**Arabidopsis thaliana At4g31340, Uncharacterized protein At4g31340 [AT4G31340]**

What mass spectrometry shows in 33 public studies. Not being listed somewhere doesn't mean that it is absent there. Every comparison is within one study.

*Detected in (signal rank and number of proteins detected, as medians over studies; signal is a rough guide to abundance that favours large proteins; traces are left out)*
- dry seed; rank 520 of 2800 (1 study)
- embryo; rank 580 of 1900 (1 study)
- root; rank 1100 of 6600 (3 studies, 980 to 1200)
- seed; rank 1400 of 7800 (1 study)
- mature pollen; rank 1000 of 3700 (1 study)
- seedling; rank 1700 of 4100 (10 studies, middle half 1400 to 2000)
- leaf; rank 1800 of 3100 (5 studies, 1000 to 2000)
- whole plant; rank 2200 of 4600 (5 studies, 1100 to 2900)
- leaf epidermis (Arabidopsis thaliana with Fusarium graminearum); rank 2200 of 3600 (1 study)

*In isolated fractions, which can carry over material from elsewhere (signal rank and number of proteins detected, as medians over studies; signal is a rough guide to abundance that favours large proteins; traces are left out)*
- seed, polysomes; rank 530 of 5300 (1 study)
- shoot, thylakoids; rank 530 of 2600 (1 study)
- inflorescence, nuclei-enriched extract; rank 810 of 3200 (1 study)
- seed, monosomes; rank 1500 of 6300 (1 study)

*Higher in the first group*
- 8 h high light vs normal light, in leaves of 5-week-old Arabidopsis thaliana Col-0 plants: 1.7× (n=4)
- 8 h high light vs normal light, in deg1 mutant, in leaves of 5-week-old Arabidopsis thaliana Col-0 plants: 2× (n=4)
- Cvi-0 vs Col-0, imbibed seeds, monosomal fraction, in seeds of Arabidopsis thaliana accession Cvi-0 vs seeds of Arabidopsis thaliana accession Col-0: 3× (n=3)
- bpg2 mutant with heterozygous uS10c deletion vs wild type, in 3-day-old Arabidopsis thaliana seedlings: 1.6× (n=3)
- carbon starvation vs control with carbon, in atg5 knockout, in Arabidopsis thaliana plants: 8.4× (n=4)

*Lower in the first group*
- pNHP2 line vs wild type, in leaves of 28-day-old Arabidopsis thaliana plants: 1.6× (n=3)
- 24 h white light vs 0 h (etiolated), in whole seedlings of Arabidopsis thaliana Col-0 grown 3 days in the dark: 1.7× (n=3)
- 48 h white light vs 0 h (etiolated), in whole seedlings of Arabidopsis thaliana Col-0 grown 3 days in the dark: 1.7× (n=3)
- 72 h white light vs 0 h (etiolated), in whole seedlings of Arabidopsis thaliana Col-0 grown 3 days in the dark: 2.1× (n=3)
- 96 h white light vs 0 h (etiolated), in whole seedlings of Arabidopsis thaliana Col-0 grown 3 days in the dark: 1.9× (n=3)
- carbon starvation vs control with carbon, in Arabidopsis thaliana Col-0 plants: 1.6× (n=4)

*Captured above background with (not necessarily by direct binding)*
- TurboID-ROP6 pull-down vs TurboID-YFP alone, both IAA-treated, in streptavidin pull-downs from 7-day-old Arabidopsis thaliana seedlings expressing TurboID-Venus-ROP6 vs streptavidin pull-downs from 7-day-old Arabidopsis thaliana seedlings expressing TurboID-YFP: 3.2× (n=3)

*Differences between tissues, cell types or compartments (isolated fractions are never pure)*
- purified trichomes vs trichome-depleted leaf, in Arabidopsis thaliana: 5.9× higher (n=4)